Trypanosoma cruzi Tc00.1047053510635.50 (Zinc-binding phosphatase, putative)

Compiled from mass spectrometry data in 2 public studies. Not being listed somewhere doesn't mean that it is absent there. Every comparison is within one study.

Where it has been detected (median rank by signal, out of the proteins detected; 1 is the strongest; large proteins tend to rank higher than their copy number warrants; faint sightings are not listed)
epimastigotes  no. 2800 of 7500 (1 study)
amastigotes  no. 3000 of 4700 (1 study)

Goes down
metacyclic trypomastigotes vs epimastigotes, in Trypanosoma cruzi Sylvio X10 metacyclic trypomastigotes purified from culture vs Trypanosoma cruzi Sylvio X10 epimastigotes from axenic culture: 1.6x (n=4)
cell-derived trypomastigotes vs epimastigotes, in Trypanosoma cruzi Sylvio X10 cell culture-derived trypomastigotes from infected H9-C2 cardiomyocyte cultures vs Trypanosoma cruzi Sylvio X10 epimastigotes from axenic culture: 1.6x (n=4)